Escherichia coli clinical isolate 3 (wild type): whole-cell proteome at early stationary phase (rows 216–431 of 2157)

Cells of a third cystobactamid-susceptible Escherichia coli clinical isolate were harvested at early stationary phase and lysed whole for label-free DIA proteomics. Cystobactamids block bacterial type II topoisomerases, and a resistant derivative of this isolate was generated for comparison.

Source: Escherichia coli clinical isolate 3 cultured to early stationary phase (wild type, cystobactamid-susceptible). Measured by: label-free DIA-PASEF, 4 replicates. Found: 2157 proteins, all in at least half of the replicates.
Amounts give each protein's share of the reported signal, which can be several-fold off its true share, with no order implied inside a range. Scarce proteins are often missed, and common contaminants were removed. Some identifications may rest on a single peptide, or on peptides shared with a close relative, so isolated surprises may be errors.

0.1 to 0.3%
gene_name,description
aldB,Aldehyde dehydrogenase B
cadA,Inducible lysine decarboxylase
cysK,Cysteine synthase A
dadA,D-amino acid dehydrogenase
deoB,Phosphopentomutase
ftsN,Cell division protein FtsN
glmS,Glutamine--fructose-6-phosphate aminotransferase [isomerizing]
glnB,Nitrogen regulatory protein P-II 1
hemB,Delta-aminolevulinic acid dehydratase
hemL,"Glutamate-1-semialdehyde 2,1-aminomutase"
ispG,4-hydroxy-3-methylbut-2-en-1-yl diphosphate synthase (flavodoxin)
kbl,2-amino-3-ketobutyrate coenzyme A ligase
lpoB,Penicillin-binding protein activator LpoB
lptB,Lipopolysaccharide export system ATP-binding protein LptB
lpxM,Lipid A biosynthesis myristoyltransferase
metK,S-adenosylmethionine synthase
ppsA,Phosphoenolpyruvate synthase
proS,Proline--tRNA ligase
pykA,Pyruvate kinase II
pyrH,Uridylate kinase
rpsP,Small ribosomal subunit protein bS16
tdh,L-threonine 3-dehydrogenase
topA,DNA topoisomerase 1
trhP,tRNA hydroxylation protein P

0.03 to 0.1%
gene_name,description
accB,Biotin carboxyl carrier protein of acetyl-CoA carboxylase
accD,Acetyl-coenzyme A carboxylase carboxyl transferase subunit beta
amn,AMP nucleosidase
argR,Arginine repressor
atpF,ATP synthase subunit b
bamD,Outer membrane protein assembly factor BamD
bcp,Peroxiredoxin Bcp
bepA,Beta-barrel assembly-enhancing protease
bipA,Large ribosomal subunit assembly factor BipA
clpX,ATP-dependent Clp protease ATP-binding subunit ClpX
copA,Copper-exporting P-type ATPase
corC,Magnesium and cobalt efflux protein CorC
cra,Catabolite repressor/activator
cysB,HTH-type transcriptional regulator CysB
cysS,Cysteine--tRNA ligase
dapA,4-hydroxy-tetrahydrodipicolinate synthase
dapB,4-hydroxy-tetrahydrodipicolinate reductase
der,GTPase Der
dksA,RNA polymerase-binding transcription factor DksA
dmsA,Dimethyl sulfoxide reductase DmsA
dnaN,Beta sliding clamp
engB,Probable GTP-binding protein EngB
fabD,Malonyl CoA-acyl carrier protein transacylase
fabI,Enoyl-[acyl-carrier-protein] reductase [NADH] FabI
fdhE,Protein FdhE
fdoH,Formate dehydrogenase-O iron-sulfur subunit
fliD,Flagellar hook-associated protein 2
folE,GTP cyclohydrolase 1
frdC,Fumarate reductase subunit C
frdD,Fumarate reductase subunit D
frr,Ribosome-recycling factor
fruA,PTS system fructose-specific EIIB'BC component
ftsH,ATP-dependent zinc metalloprotease FtsH
gabD,Succinate-semialdehyde dehydrogenase [NADP(+)] GabD
gcvP,Glycine dehydrogenase (decarboxylating)
glaH,Glutarate 2-hydroxylase
glmM,Phosphoglucosamine mutase
glpD,Aerobic glycerol-3-phosphate dehydrogenase
glpQ,"Glycerophosphodiester phosphodiesterase, periplasmic"
gltI,Glutamate/aspartate import solute-binding protein
glyQ,Glycine--tRNA ligase alpha subunit
glyS,Glycine--tRNA ligase beta subunit
gmhA,Phosphoheptose isomerase
gpt,Xanthine-guanine phosphoribosyltransferase
gsiD,Glutathione transport system permease protein GsiD
gstB,Glutathione S-transferase GstB
gyrB,DNA gyrase subunit B
hdeB,Acid stress chaperone HdeB
hdhA,7alpha-hydroxysteroid dehydrogenase
hemE,Uroporphyrinogen decarboxylase
hemG,Protoporphyrinogen IX dehydrogenase [quinone]
hemY,Protein HemY
hflX,GTPase HflX
hns,DNA-binding protein H-NS
htpG,Chaperone protein HtpG
hypB,Hydrogenase maturation factor HypB
ihfA,Integration host factor subunit alpha
ileS,Isoleucine--tRNA ligase
ilvA,L-threonine dehydratase biosynthetic IlvA
iscS,Cysteine desulfurase IscS
ispU,"Ditrans,polycis-undecaprenyl-diphosphate synthase ((2E,6E)-farnesyl-diphosphate specific)"
katE,Catalase HPII
katG,Catalase-peroxidase
kdsA,2-dehydro-3-deoxyphosphooctonate aldolase
ldhA,D-lactate dehydrogenase
lepA,Elongation factor 4
leuS,Leucine--tRNA ligase
livJ,Leu/Ile/Val-binding protein
lpdA,Dihydrolipoyl dehydrogenase
lpxD,UDP-3-O-(3-hydroxymyristoyl)glucosamine N-acyltransferase
lrp,Leucine-responsive regulatory protein
ltaE,Low specificity L-threonine aldolase
malQ,4-alpha-glucanotransferase
manY,PTS system mannose-specific EIIC component
manZ,PTS system mannose-specific EIID component
maoP,Macrodomain Ori protein
mdoG,Glucans biosynthesis protein G
mdtF,Multidrug resistance protein MdtF
metQ,D-methionine-binding lipoprotein MetQ
mglB,D-galactose/methyl-galactoside binding periplasmic protein MglB
miaB,tRNA-2-methylthio-N(6)-dimethylallyladenosine synthase
mrcB,Penicillin-binding protein 1B
mreB,Cell shape-determining protein MreB
mrp,Iron-sulfur cluster carrier protein
murC,UDP-N-acetylmuramate--L-alanine ligase
nagC,DNA-binding transcriptional dual regulator NagC
narG,Respiratory nitrate reductase 1 alpha chain
narH,Respiratory nitrate reductase 1 beta chain
ndh,Type II NADH:quinone oxidoreductase
nfo,Endonuclease 4
nrdB,Ribonucleoside-diphosphate reductase 1 subunit beta
nuoA,NADH-quinone oxidoreductase subunit A
nuoC,NADH-quinone oxidoreductase subunit C/D
nuoF,NADH-quinone oxidoreductase subunit F
nusA,Transcription termination/antitermination protein NusA
ompX,Outer membrane protein X
oppA,Periplasmic oligopeptide-binding protein OppA
osmE,Osmotically-inducible putative lipoprotein OsmE
osmY,Osmotically-inducible protein Y
panD,Aspartate 1-decarboxylase
pdxK,Pyridoxine/pyridoxal/pyridoxamine kinase
pepP,Xaa-Pro aminopeptidase
pgl,6-phosphogluconolactonase
pgm,Phosphoglucomutase
pheT,Phenylalanine--tRNA ligase beta subunit
phoP,Transcriptional regulatory protein PhoP
pmbA,Metalloprotease PmbA
pnp,Polyribonucleotide nucleotidyltransferase
polA,DNA polymerase I
ppnN,Pyrimidine/purine nucleotide 5'-monophosphate nucleosidase
ppnP,Pyrimidine/purine nucleoside phosphorylase
pqiA,Intermembrane transport protein PqiA
prfC,Peptide chain release factor RF3
prlC,Oligopeptidase A
proP,Proline/betaine transporter
psiF,Phosphate starvation-inducible protein PsiF
purB,Adenylosuccinate lyase
putA,Bifunctional protein PutA
qorA,Quinone oxidoreductase 1
rbsB,Ribose import binding protein RbsB
recA,Protein RecA
ribA,GTP cyclohydrolase-2
ribD,Riboflavin biosynthesis protein RibD
ribE,"6,7-dimethyl-8-ribityllumazine synthase"
ridA,2-iminobutanoate/2-iminopropanoate deaminase
rihA,Pyrimidine-specific ribonucleoside hydrolase RihA
rlmB,23S rRNA (guanosine-2'-O-)-methyltransferase RlmB
rluD,Ribosomal large subunit pseudouridine synthase D
rne,Ribonuclease E
rnr,Ribonuclease R
rodZ,Cytoskeleton protein RodZ
rpiA,Ribose-5-phosphate isomerase A
rpsA,Small ribosomal subunit protein bS1
rpsL,Small ribosomal subunit protein uS12
rpsS,Small ribosomal subunit protein uS19
rraA,Regulator of ribonuclease activity A
rsfS,Ribosomal silencing factor RsfS
sdaA,L-serine dehydratase 1
sdhB,Succinate dehydrogenase iron-sulfur subunit
sdhD,Succinate dehydrogenase hydrophobic membrane anchor subunit
sdhE,FAD assembly factor SdhE
secD,Protein translocase subunit SecD
secY,Protein translocase subunit SecY
slyA,Transcriptional regulator SlyA
slyB,Outer membrane lipoprotein SlyB
speE,Polyamine aminopropyltransferase
sspA,Stringent starvation protein A
stpA,DNA-binding protein StpA
suhB,Nus factor SuhB
tas,Protein tas
thrC,Threonine synthase
tmaR,Pole-localizer protein TmaR
trpS,Tryptophan--tRNA ligase
trxA,Thioredoxin 1
trxB,Thioredoxin reductase
ubiK,Ubiquinone biosynthesis accessory factor UbiK
ucpA,Oxidoreductase UcpA
udk,Uridine kinase
udp,Uridine phosphorylase
ugd,UDP-glucose 6-dehydrogenase
uvrB,UvrABC system protein B
uxuA,Mannonate dehydratase
uxuB,D-mannonate oxidoreductase
valS,Valine--tRNA ligase
yajC,Sec translocon accessory complex subunit YajC
yajQ,Nucleotide-binding protein YajQ
ybaL,Putative cation/proton antiporter YbaL
ybeZ,PhoH-like protein
ybiB,Uncharacterized protein YbiB
ycbJ,Uncharacterized protein YcbJ
yceH,UPF0502 protein YceH
ycfP,UPF0227 protein YcfP
yciI,Protein YciI
yciO,Uncharacterized protein YciO
ydcH,Uncharacterized protein YdcH
ydfG,NADP-dependent 3-hydroxy acid dehydrogenase YdfG
ydgH,Protein YdgH
yeaD,Putative glucose-6-phosphate 1-epimerase
yehP,Uncharacterized protein YehP
yejL,UPF0352 protein YejL
yghA,Uncharacterized oxidoreductase YghA
ygiN,Probable quinol monooxygenase YgiN
yhbW,Luciferase-like monooxygenase
yhjJ,Protein YhjJ
yiaD,Probable lipoprotein YiaD
yibD,Uncharacterized glycosyltransferase YibD
yicC,Endoribonuclease YicC
yiiM,Protein YiiM
ymgG,UPF0757 protein YmgG
ynfD,Uncharacterized protein YnfD
ynfF,Probable dimethyl sulfoxide reductase chain YnfF
yqhD,NADPH-dependent aldehyde reductase YqhD